**Schizosaccharomyces pombe Isoamyl acetate-hydrolyzing esterase (iah1)**

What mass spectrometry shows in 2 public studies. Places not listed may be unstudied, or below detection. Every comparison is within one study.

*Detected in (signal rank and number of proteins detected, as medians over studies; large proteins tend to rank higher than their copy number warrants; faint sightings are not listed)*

- cultured cells; #2100 of 3600 (1 study)

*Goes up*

- Schizosaccharomyces pombe whole-cell lysates; phosphate-free medium for 12 h vs before starvation: 1.4x
- Schizosaccharomyces pombe whole-cell lysates; phosphate-free medium for 24 h vs before starvation: 1.6x